# Integrator complex subunit 11 (ints-11), Caenorhabditis elegans

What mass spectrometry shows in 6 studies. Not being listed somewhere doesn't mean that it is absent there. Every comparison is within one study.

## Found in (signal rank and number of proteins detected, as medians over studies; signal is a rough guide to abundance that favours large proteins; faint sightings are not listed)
  embryo	#1100 of 1900 (1 study)
  whole organism	#2200 of 5100 (3 studies, 2000 to 3000)
  whole animal	#3200 of 5500 (2 studies, 3200 to 3300)